Gallus gallus NASP (Nuclear autoantigenic sperm protein)

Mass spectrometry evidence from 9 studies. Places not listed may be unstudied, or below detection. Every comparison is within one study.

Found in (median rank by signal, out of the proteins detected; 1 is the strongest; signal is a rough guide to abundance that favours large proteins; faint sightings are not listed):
midbrain | #160 of 5800 (1 study)
chondrogenic micromass culture | #190 of 5900 (1 study)
bursa of Fabricius (Gallus gallus with Reticuloendotheliosis virus) | #460 of 5600 (1 study)
DT40 cells | #700 of 4100 (1 study)
embryonic fibroblasts | #690 of 2300 (1 study)
skeletal muscle | #580 of 1000 (1 study)
brain | #1400 of 6300 (1 study)
liver | #1800 of 3300 (2 studies, 600 to 3100)

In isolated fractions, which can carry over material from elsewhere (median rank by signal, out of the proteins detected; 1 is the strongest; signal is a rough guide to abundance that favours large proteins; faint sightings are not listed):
DT40 cells, chromatin | #520 of 4200 (1 study)

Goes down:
chondrogenic micromass cultures from chicken embryonic limb bud chondroprogenitor cells | day 15 vs day 1 of chondrogenic culture | 5.3× (n=3)
chondrogenic micromass cultures from chicken embryonic limb bud chondroprogenitor cells | day 6 vs day 1 of chondrogenic culture | 3.9× (n=3)

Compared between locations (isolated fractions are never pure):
Gallus gallus embryo cells | migrasomes (collagen) vs cell body | 1.5× lower (n=3)
Gallus gallus embryo cells | migrasomes (trypsin) vs cell body | 1.6× lower (n=2)